# Sodium, sulfate symporter, putative (SAOUHSC_03030), Staphylococcus aureus

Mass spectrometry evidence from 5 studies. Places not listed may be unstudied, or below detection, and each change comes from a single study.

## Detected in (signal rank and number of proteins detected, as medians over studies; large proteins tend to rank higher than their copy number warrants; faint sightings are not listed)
  cultured cells — rank 970 of 1600 (3 studies, 900 to 980)

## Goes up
  A549 cell infection environment vs TSB medium — ciprofloxacin-resistant Staphylococcus aureus (strain NCTC 8325 background) — 2.7x (n=3)
  A549 cell infection environment vs TSB medium — ciprofloxacin-sensitive Staphylococcus aureus (strain NCTC 8325 background) — 2.2x (n=3)
  monensin-resistant mutant 2 vs susceptible parent strain — Staphylococcus aureus USA300 JE2 strains grown in Mueller-Hinton broth — 1.8x (n=2)
  monensin-resistant mutant 3 vs susceptible parent strain — Staphylococcus aureus USA300 JE2 strains grown in Mueller-Hinton broth — 1.5x (n=2)
  monensin-resistant mutant 4 vs susceptible parent strain — Staphylococcus aureus USA300 JE2 strains grown in Mueller-Hinton broth — 1.8x (n=2)

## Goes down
  3.13 µM I16 vs DMSO, stationary phase — Staphylococcus aureus NCTC 8325 cultures in stationary growth phase — 1.6x (n=3)